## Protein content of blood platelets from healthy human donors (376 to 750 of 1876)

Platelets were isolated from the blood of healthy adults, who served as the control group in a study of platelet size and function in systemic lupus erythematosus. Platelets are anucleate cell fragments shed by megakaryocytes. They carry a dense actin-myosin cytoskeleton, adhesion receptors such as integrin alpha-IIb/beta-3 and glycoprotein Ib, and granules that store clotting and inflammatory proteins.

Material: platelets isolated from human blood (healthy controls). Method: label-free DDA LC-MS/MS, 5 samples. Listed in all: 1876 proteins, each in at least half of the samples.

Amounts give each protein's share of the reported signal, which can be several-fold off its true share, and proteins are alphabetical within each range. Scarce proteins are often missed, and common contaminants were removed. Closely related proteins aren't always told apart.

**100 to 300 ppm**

| gene name | description |
| --- | --- |
| AARS1 | Alanine--tRNA ligase, cytoplasmic |
| ABHD16A | Phosphatidylserine lipase ABHD16A |
| ABRACL | Costars family protein ABRACL |
| ACADM | Medium-chain specific acyl-CoA dehydrogenase, mitochondrial |
| ACTR1A | Alpha-centractin |
| AHCY | Adenosylhomocysteinase |
| AK2 | Adenylate kinase 2, mitochondrial |
| ALAD | Delta-aminolevulinic acid dehydratase |
| ANXA3 | Annexin A3 |
| AP1B1 | AP-1 complex subunit beta-1 |
| APOA1 | Apolipoprotein A-I |
| APPL2 | DCC-interacting protein 13-beta |
| APRT | Adenine phosphoribosyltransferase |
| ARCN1 | Coatomer subunit delta |
| ARHGAP6 | Rho GTPase-activating protein 6 |
| ASAP2 | Arf-GAP with SH3 domain, ANK repeat and PH domain-containing protein 2 |
| ATL3 | Atlastin-3 |
| ATP5PO | ATP synthase peripheral stalk subunit OSCP, mitochondrial |
| ATP8A1 | Phospholipid-transporting ATPase IA |
| BLVRA | Biliverdin reductase A |
| C21orf33 | Glutamine amidotransferase-like class 1 domain-containing protein 3B, mitochondrial |
| CAB39 | Calcium-binding protein 39 |
| CAMK1 | Calcium/calmodulin-dependent protein kinase type 1 |
| CASS4 | Cas scaffolding protein family member 4 |
| CBR1 | Carbonyl reductase [NADPH] 1 |
| CCL5 | C-C motif chemokine 5 |
| CD151 | CD151 antigen |
| CD84 | SLAM family member 5 |
| CDC37 | Hsp90 co-chaperone Cdc37 |
| CLEC1B | C-type lectin domain family 1 member B |
| CLTA | Clathrin light chain A |
| CMIP | C-Maf-inducing protein |
| CMPK1 | UMP-CMP kinase |
| CMTM5 | CKLF-like MARVEL transmembrane domain-containing protein 5 |
| COPB1 | Coatomer subunit beta |
| COPB2 | Coatomer subunit beta' |
| COPG1 | Coatomer subunit gamma-1 |
| COX5B | Cytochrome c oxidase subunit 5B, mitochondrial |
| COX6C | Cytochrome c oxidase subunit 6C |
| COX7A2 | Cytochrome c oxidase subunit 7A2, mitochondrial |
| CP | Ceruloplasmin |
| CPT1A | Carnitine O-palmitoyltransferase 1, liver isoform |
| CTSA | Lysosomal protective protein |
| DAAM1 | Disheveled-associated activator of morphogenesis 1 |
| DAPP1 | Dual adapter for phosphotyrosine and 3-phosphotyrosine and 3-phosphoinositide |
| DCTN2 | Dynactin subunit 2 |
| DDB1 | DNA damage-binding protein 1 |
| DDOST | Dolichyl-diphosphooligosaccharide--protein glycosyltransferase 48 kDa subunit |
| DLST | Dihydrolipoyllysine-residue succinyltransferase component of 2-oxoglutarate dehydrogenase complex, mitochondrial |
| DMTN | Dematin |
| DOK3 | Docking protein 3 |
| DPP3 | Dipeptidyl peptidase 3 |
| ECH1 | Delta(3,5)-Delta(2,4)-dienoyl-CoA isomerase, mitochondrial |
| EEF1B2 | Elongation factor 1-beta |
| EIF4A1 | Eukaryotic initiation factor 4A-I |
| EIF4G1 | Eukaryotic translation initiation factor 4 gamma 1 |
| ENO2 | Gamma-enolase |
| EPS15L1 | Epidermal growth factor receptor substrate 15-like 1 |
| ESD | S-formylglutathione hydrolase |
| ETFA | Electron transfer flavoprotein subunit alpha, mitochondrial |
| ETFB | Electron transfer flavoprotein subunit beta |
| FCER1G | High affinity immunoglobulin epsilon receptor subunit gamma |
| FH | Fumarate hydratase, mitochondrial |
| FN3K | Fructosamine-3-kinase |
| GARS1 | Glycine--tRNA ligase |
| GLUD1 | Glutamate dehydrogenase 1, mitochondrial |
| GMFG | Glia maturation factor gamma |
| GMPR | GMP reductase 1 |
| GNAZ | Guanine nucleotide-binding protein G(z) subunit alpha |
| GOT2 | Aspartate aminotransferase, mitochondrial |
| GP6 | Platelet glycoprotein VI |
| GRAP2 | GRB2-related adapter protein 2 |
| GSPT1 | Eukaryotic peptide chain release factor GTP-binding subunit ERF3A |
| GSR | Glutathione reductase, mitochondrial |
| GSTK1 | Glutathione S-transferase kappa 1 |
| GTPBP2 | GTP-binding protein 2 |
| HNRNPK | Heterogeneous nuclear ribonucleoprotein K |
| HPCAL1 | Hippocalcin-like protein 1 |
| HPRT1 | Hypoxanthine-guanine phosphoribosyltransferase |
| HSD17B10 | 3-hydroxyacyl-CoA dehydrogenase type-2 |
| HSD17B12 | Very-long-chain 3-oxoacyl-CoA reductase |
| HSPA4 | Heat shock 70 kDa protein 4 |
| IDH1 | Isocitrate dehydrogenase [NADP] cytoplasmic |
| IMMT | MICOS complex subunit MIC60 |
| ISOC1 | Isochorismatase domain-containing protein 1 |
| JAM3 | Junctional adhesion molecule C |
| KALRN | Kalirin |
| KIF5B | Kinesin-1 heavy chain |
| LAP3 | Cytosol aminopeptidase |
| LCP2 | Lymphocyte cytosolic protein 2 |
| LMAN2 | Vesicular integral-membrane protein VIP36 |
| LRRC59 | Leucine-rich repeat-containing protein 59 |
| LRRFIP2 | Leucine-rich repeat flightless-interacting protein 2 |
| LY6G6F | Lymphocyte antigen 6 complex locus protein G6f |
| M6PR | Cation-dependent mannose-6-phosphate receptor |
| MANF | Mesencephalic astrocyte-derived neurotrophic factor |
| MAPK1 | Mitogen-activated protein kinase 1 |
| MINDY1 | Ubiquitin carboxyl-terminal hydrolase MINDY-1 |
| MOB1B | MOB kinase activator 1B |
| MPP1 | 55 kDa erythrocyte membrane protein |
| MPST | 3-mercaptopyruvate sulfurtransferase |
| MT-CO2 | Cytochrome c oxidase subunit 2 |
| MTHFD1 | C-1-tetrahydrofolate synthase, cytoplasmic |
| MYL6B | Myosin light chain 6B |
| NBEAL2 | Neurobeachin-like protein 2 |
| NCK2 | Cytoplasmic protein NCK2 |
| NCKAP1 | Nck-associated protein 1 |
| NCKAP1L | Nck-associated protein 1-like |
| NHLRC2 | NHL repeat-containing protein 2 |
| NSFL1C | NSFL1 cofactor p47 |
| OGDH | 2-oxoglutarate dehydrogenase complex component E1 |
| OLA1 | Obg-like ATPase 1 |
| PA2G4 | Proliferation-associated protein 2G4 |
| PAFAH1B1 | Platelet-activating factor acetylhydrolase IB subunit beta |
| PAICS | Bifunctional phosphoribosylaminoimidazole carboxylase/phosphoribosylaminoimidazole succinocarboxamide synthetase |
| PCBP1 | Poly(rC)-binding protein 1 |
| PCYOX1L | Prenylcysteine oxidase 1-like |
| PDIA5 | Protein disulfide-isomerase A5 |
| PEBP1 | Phosphatidylethanolamine-binding protein 1 |
| PFKL | ATP-dependent 6-phosphofructokinase, liver type |
| PGLS | 6-phosphogluconolactonase |
| PGM2 | Phosphopentomutase |
| PHB1 | Prohibitin 1 |
| PLCG2 | 1-phosphatidylinositol 4,5-bisphosphate phosphodiesterase gamma-2 |
| PRDX2 | Peroxiredoxin-2 |
| PRKAR2B | cAMP-dependent protein kinase type II-beta regulatory subunit |
| PRKCB | Protein kinase C beta type |
| PRKG1 | cGMP-dependent protein kinase 1 |
| PRUNE1 | Exopolyphosphatase PRUNE1 |
| PSAP | Prosaposin |
| PSMA2 | Proteasome subunit alpha type-2 |
| PSMA3 | Proteasome subunit alpha type-3 |
| PSMA4 | Proteasome subunit alpha type-4 |
| PSMA5 | Proteasome subunit alpha type-5 |
| PSMA6 | Proteasome subunit alpha type-6 |
| PSMA7 | Proteasome subunit alpha type-7 |
| PSMB1 | Proteasome subunit beta type-1 |
| PSME1 | Proteasome activator complex subunit 1 |
| PSME2 | Proteasome activator complex subunit 2 |
| PTPN11 | Tyrosine-protein phosphatase non-receptor type 11 |
| PTPN12 | Tyrosine-protein phosphatase non-receptor type 12 |
| PTTG1IP | Pituitary tumor-transforming gene 1 protein-interacting protein |
| RAB37 | Ras-related protein Rab-37 |
| RAB6B | Ras-related protein Rab-6B |
| RAB8A | Ras-related protein Rab-8A |
| RAD23B | UV excision repair protein RAD23 homolog B |
| RAN | GTP-binding nuclear protein Ran |
| RAP1GAP2 | Rap1 GTPase-activating protein 2 |
| RAP1GDS1 | Rap1 GTPase-GDP dissociation stimulator 1 |
| RAP2B | Ras-related protein Rap-2b |
| RENBP | N-acylglucosamine 2-epimerase |
| RHEB | GTP-binding protein Rheb |
| RHOA | Transforming protein RhoA |
| RTN3 | Reticulon-3 |
| SARS1 | Serine--tRNA ligase, cytoplasmic |
| SEPTIN11 | Septin-11 |
| SEPTIN5 | Septin-5 |
| SEPTIN6 | Septin-6 |
| SERPINB6 | Serpin B6 |
| SERPINB9 | Serpin B9 |
| SERPINE1 | Plasminogen activator inhibitor 1 |
| SH3BGRL2 | SH3 domain-binding glutamic acid-rich-like protein 2 |
| SLC25A5 | ADP/ATP translocase 2 |
| SNX3 | Sorting nexin-3 |
| ST13 | Hsc70-interacting protein |
| STAT3 | Signal transducer and activator of transcription 3 |
| STK24 | Serine/threonine-protein kinase 24 |
| TARS1 | Threonine--tRNA ligase 1, cytoplasmic |
| TGFB1I1 | Transforming growth factor beta-1-induced transcript 1 protein |
| TIMP1 | Metalloproteinase inhibitor 1 |
| TM9SF2 | Transmembrane 9 superfamily member 2 |
| TMED10 | Transmembrane emp24 domain-containing protein 10 |
| TMX1 | Thioredoxin-related transmembrane protein 1 |
| TOR4A | Torsin-4A |
| TPD52L2 | Tumor protein D54 |
| TPP1 | Tripeptidyl-peptidase 1 |
| TST | Thiosulfate sulfurtransferase |
| TUBAL3 | Tubulin alpha chain-like 3 |
| TUFM | Elongation factor Tu, mitochondrial |
| TXNDC5 | Thioredoxin domain-containing protein 5 |
| UBE2N | Ubiquitin-conjugating enzyme E2 N |
| UBE2O | (E3-independent) E2 ubiquitin-conjugating enzyme |
| UFD1 | Ubiquitin recognition factor in ER-associated degradation protein 1 |
| UNC45A | Protein unc-45 homolog A |
| UQCRC1 | Cytochrome b-c1 complex subunit 1, mitochondrial |
| UQCRC2 | Cytochrome b-c1 complex subunit 2, mitochondrial |
| USP5 | Ubiquitin carboxyl-terminal hydrolase 5 |
| VDAC1 | Non-selective voltage-gated ion channel VDAC1 |
| VPS35 | Vacuolar protein sorting-associated protein 35 |
| XPNPEP1 | Xaa-Pro aminopeptidase 1 |

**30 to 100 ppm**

| gene | protein |
| --- | --- |
| ABHD14B | Putative protein-lysine deacylase ABHD14B |
| ABI1 | Abl interactor 1 |
| ACO1 | Cytoplasmic aconitate hydratase |
| ACOX1 | Peroxisomal acyl-coenzyme A oxidase 1 |
| ACP1 | Low molecular weight phosphotyrosine protein phosphatase |
| ADD1 | Alpha-adducin |
| ADD3 | Gamma-adducin |
| AIFM1 | Apoptosis-inducing factor 1, mitochondrial |
| AK3 | GTP:AMP phosphotransferase AK3, mitochondrial |
| ALDH16A1 | Aldehyde dehydrogenase family 16 member A1 |
| ANXA4 | Annexin A4 |
| AP2A1 | AP-2 complex subunit alpha-1 |
| AP2B1 | AP-2 complex subunit beta |
| AP2M1 | AP-2 complex subunit mu |
| APEH | Acylamino-acid-releasing enzyme |
| APOB | Apolipoprotein B-100 |
| ARAP1 | Arf-GAP with Rho-GAP domain, ANK repeat and PH domain-containing protein 1 |
| ARF5 | ADP-ribosylation factor 5 |
| ASAP1 | Arf-GAP with SH3 domain, ANK repeat and PH domain-containing protein 1 |
| ATP5F1D | ATP synthase F(1) complex subunit delta, mitochondrial |
| ATP5PD | ATP synthase peripheral stalk subunit d, mitochondrial |
| ATP6V0D1 | V-type proton ATPase subunit d 1 |
| BID | BH3-interacting domain death agonist |
| BRK1 | Protein BRICK1 |
| BSG | Basigin |
| C1QBP | Complement component 1 Q subcomponent-binding protein, mitochondrial |
| CASP3 | Caspase-3 |
| CCN2 | CCN family member 2 |
| CCS | Copper chaperone for superoxide dismutase |
| CDS2 | Phosphatidate cytidylyltransferase 2 |
| CNP | 2',3'-cyclic-nucleotide 3'-phosphodiesterase |
| COMT | Catechol O-methyltransferase |
| COX5A | Cytochrome c oxidase subunit 5A, mitochondrial |
| CPNE1 | Copine-1 |
| CRLF3 | Cytokine receptor-like factor 3 |
| CTSD | Cathepsin D |
| CYB5R1 | NADH-cytochrome b5 reductase 1 |
| DDT | D-dopachrome decarboxylase |
| DECR1 | 2,4-dienoyl-CoA reductase [(3E)-enoyl-CoA-producing], mitochondrial |
| DHRS7 | Dehydrogenase/reductase SDR family member 7 |
| DLD | Dihydrolipoyl dehydrogenase, mitochondrial |
| DNAJB11 | DnaJ homolog subfamily B member 11 |
| DNAJC3 | DnaJ homolog subfamily C member 3 |
| DNM1 | Dynamin-1 |
| DOK2 | Docking protein 2 |
| DYNC1H1 | Cytoplasmic dynein 1 heavy chain 1 |
| ECE1 | Endothelin-converting enzyme 1 |
| ECHS1 | Enoyl-CoA hydratase, mitochondrial |
| EEF2 | Elongation factor 2 |
| EIF2S1 | Eukaryotic translation initiation factor 2 subunit 1 |
| EIF4G2 | Eukaryotic translation initiation factor 4 gamma 2 |
| ELOB | Elongin-B |
| EMD | Emerin |
| EML2 | Echinoderm microtubule-associated protein-like 2 |
| ESAM | Endothelial cell-selective adhesion molecule |
| ESYT2 | Extended synaptotagmin-2 |
| ETF1 | Eukaryotic peptide chain release factor subunit 1 |
| FDPS | Farnesyl pyrophosphate synthase |
| FKBP2 | Peptidyl-prolyl cis-trans isomerase FKBP2 |
| FLOT1 | Flotillin-1 |
| FLOT2 | Flotillin-2 |
| GC | Vitamin D-binding protein |
| GLO1 | Lactoylglutathione lyase |
| GLOD4 | Glyoxalase domain-containing protein 4 |
| GLRX3 | Glutaredoxin-3 |
| GNG11 | Guanine nucleotide-binding protein G(I)/G(S)/G(O) subunit gamma-11 |
| GNG5 | Guanine nucleotide-binding protein G(I)/G(S)/G(O) subunit gamma-5 |
| GOT1 | Aspartate aminotransferase, cytoplasmic |
| GPX4 | Phospholipid hydroperoxide glutathione peroxidase GPX4 |
| GSS | Glutathione synthetase |
| GUCY1A1 | Guanylate cyclase soluble subunit alpha-1 |
| GUCY1B1 | Guanylate cyclase soluble subunit beta-1 |
| H4C1 | Histone H4 |
| HARS1 | Histidine--tRNA ligase, cytoplasmic |
| HP | Haptoglobin |
| HRG | Histidine-rich glycoprotein |
| HUWE1 | E3 ubiquitin-protein ligase HUWE1 |
| ICAM2 | Intercellular adhesion molecule 2 |
| IGHG2 | Immunoglobulin heavy constant gamma 2 |
| IPO5 | Importin-5 |
| IPO7 | Importin-7 |
| IRAG1 | Inositol 1,4,5-triphosphate receptor associated 1 |
| ITIH4 | Inter-alpha-trypsin inhibitor heavy chain H4 |
| ITPR1 | Inositol 1,4,5-trisphosphate-gated calcium channel ITPR1 |
| ITPR2 | Inositol 1,4,5-trisphosphate-gated calcium channel ITPR2 |
| IVD | Isovaleryl-CoA dehydrogenase, mitochondrial |
| KNG1 | Kininogen-1 |
| LGALS1 | Galectin-1 |
| MAPK14 | Mitogen-activated protein kinase 14 |
| MCU | Calcium uniporter protein, mitochondrial |
| MESD | LRP chaperone MESD |
| MYADM | Myeloid-associated differentiation marker |
| MYDGF | Myeloid-derived growth factor |
| MYO18A | Unconventional myosin-XVIIIa |
| NAP1L4 | Nucleosome assembly protein 1-like 4 |
| NAPRT | Nicotinate phosphoribosyltransferase |
| NDUFA4 | Cytochrome c oxidase subunit NDUFA4 |
| NID2 | Nidogen-2 |
| NME1 | Nucleoside diphosphate kinase A |
| NRGN | Neurogranin |
| NSF | Vesicle-fusing ATPase |
| NT5C3A | Cytosolic 5'-nucleotidase 3A |
| OSTF1 | Osteoclast-stimulating factor 1 |
| OTUB1 | Ubiquitin thioesterase OTUB1 |
| OXCT1 | Succinyl-CoA:3-ketoacid coenzyme A transferase 1, mitochondrial |
| PAK2 | Serine/threonine-protein kinase PAK 2 |
| PCBP2 | Poly(rC)-binding protein 2 |
| PDE3A | cGMP-inhibited 3',5'-cyclic phosphodiesterase 3A |
| PDHA1 | Pyruvate dehydrogenase E1 component subunit alpha, somatic form, mitochondrial |
| PGRMC1 | Membrane-associated progesterone receptor component 1 |
| PITPNB | Phosphatidylinositol transfer protein beta isoform |
| PLEKHO2 | Pleckstrin homology domain-containing family O member 2 |
| PLP2 | Proteolipid protein 2 |
| PLS3 | Plastin-3 |
| POTEKP | Putative beta-actin-like protein 3 |
| PPM1F | Protein phosphatase 1F |
| PPP1R12A | Protein phosphatase 1 regulatory subunit 12A |
| PPP1R7 | Protein phosphatase 1 regulatory subunit 7 |
| PPP2CA | Serine/threonine-protein phosphatase 2A catalytic subunit alpha isoform |
| PPP3CA | Protein phosphatase 3 catalytic subunit alpha |
| PPP3R1 | Calcineurin subunit B type 1 |
| PRKACB | cAMP-dependent protein kinase catalytic subunit beta |
| PSMB2 | Proteasome subunit beta type-2 |
| PSMB7 | Proteasome subunit beta type-7 |
| PSMB8 | Proteasome subunit beta type-8 |
| PSMC6 | 26S proteasome regulatory subunit 10B |
| PSMD11 | 26S proteasome non-ATPase regulatory subunit 11 |
| PSMD13 | 26S proteasome non-ATPase regulatory subunit 13 |
| PSMD2 | 26S proteasome non-ATPase regulatory subunit 2 |
| PSMD3 | 26S proteasome non-ATPase regulatory subunit 3 |
| PTBP1 | Polypyrimidine tract-binding protein 1 |
| PTGES3 | Prostaglandin E synthase 3 |
| PTK2 | Focal adhesion kinase 1 |
| PTP4A2 | Protein tyrosine phosphatase type IVA 2 |
| PTPA | Serine/threonine-protein phosphatase 2A activator |
| PTPN1 | Tyrosine-protein phosphatase non-receptor type 1 |
| RAB11B | Ras-related protein Rab-11B |
| RAB18 | Ras-related protein Rab-18 |
| RAB21 | Ras-related protein Rab-21 |
| RAB5C | Ras-related protein Rab-5C |
| RAB6A | Ras-related protein Rab-6A |
| RAB8B | Ras-related protein Rab-8B |
| RABGAP1 | Rab GTPase-activating protein 1 |
| RALB | Ras-related protein Ral-B |
| RANBP1 | Ran-specific GTPase-activating protein |
| RARRES2 | Retinoic acid receptor responder protein 2 |
| RARS1 | Arginine--tRNA ligase, cytoplasmic |
| RASA1 | Ras GTPase-activating protein 1 |
| RGS10 | Regulator of G-protein signaling 10 |
| RGS18 | Regulator of G-protein signaling 18 |
| ROCK1 | Rho-associated protein kinase 1 |
| RTN2 | Reticulon-2 |
| SBDS | Ribosome maturation protein SBDS |
| SCCPDH | Saccharopine dehydrogenase-like oxidoreductase |
| SDHA | Succinate dehydrogenase [ubiquinone] flavoprotein subunit, mitochondrial |
| SHMT1 | Serine hydroxymethyltransferase, cytosolic |
| SLC25A11 | Mitochondrial 2-oxoglutarate/malate carrier protein |
| SLC25A6 | ADP/ATP translocase 3 |
| SLMAP | Sarcolemmal membrane-associated protein |
| SPTAN1 | Spectrin alpha chain, non-erythrocytic 1 |
| SQOR | Sulfide:quinone oxidoreductase, mitochondrial |
| SRI | Sorcin |
| STRAP | Serine-threonine kinase receptor-associated protein |
| STT3B | Dolichyl-diphosphooligosaccharide--protein glycosyltransferase subunit STT3B |
| STX7 | Syntaxin-7 |
| SULT1A4 | Sulfotransferase 1A4 |
| SYNCRIP | Heterogeneous nuclear ribonucleoprotein Q |
| TAOK3 | Serine/threonine-protein kinase TAO3 |
| TBCB | Tubulin-folding cofactor B |
| TC2N | Tandem C2 domains nuclear protein |
| TMED2 | Transmembrane emp24 domain-containing protein 2 |
| TMEM63A | Mechanosensitive cation channel TMEM63A |
| TRIM58 | E3 ubiquitin-protein ligase TRIM58 |
| TSN | Translin |
| TXNL1 | Thioredoxin-like protein 1 |
| UBE2K | Ubiquitin-conjugating enzyme E2 K |
| UBE2M | NEDD8-conjugating enzyme Ubc12 |
| UQCRFS1 | Cytochrome b-c1 complex subunit Rieske, mitochondrial |
| UROD | Uroporphyrinogen decarboxylase |
| USP14 | Ubiquitin carboxyl-terminal hydrolase 14 |
| VTN | Vitronectin |
| WARS1 | Tryptophan--tRNA ligase, cytoplasmic |
| WAS | Actin nucleation-promoting factor WAS |
| XPO1 | Exportin-1 |
| ZMPSTE24 | CAAX prenyl protease 1 homolog |